# Chlamydomonas reinhardtii Q39579 – Dynein 11 kDa light chain, flagellar outer arm

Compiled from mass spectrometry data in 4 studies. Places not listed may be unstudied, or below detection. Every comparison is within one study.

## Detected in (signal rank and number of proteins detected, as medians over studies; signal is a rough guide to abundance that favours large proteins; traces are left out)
cultured cells [no. 2900 of 8300 (2 studies, 2300 to 3400)]

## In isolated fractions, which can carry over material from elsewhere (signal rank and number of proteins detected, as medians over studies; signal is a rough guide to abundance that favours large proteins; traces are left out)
cultured cells, cilia [no. 160 of 820 (1 study)]
cilia [no. 270 of 1100 (1 study)]